**PADG_02652 – RRM domain-containing protein in Paracoccidioides brasiliensis [C1G647]**

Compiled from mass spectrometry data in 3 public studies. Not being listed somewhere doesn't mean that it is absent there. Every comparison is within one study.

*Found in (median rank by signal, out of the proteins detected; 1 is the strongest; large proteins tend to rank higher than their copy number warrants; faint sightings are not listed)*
* cultured cells; #26 of 1000 (2 studies, 17 to 36)
* yeast cells; #32 of 1200 (1 study)

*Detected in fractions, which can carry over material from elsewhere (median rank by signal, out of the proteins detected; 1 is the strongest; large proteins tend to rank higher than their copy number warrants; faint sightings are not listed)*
* cultured cells, extracellular vesicles; #34 of 660 (1 study)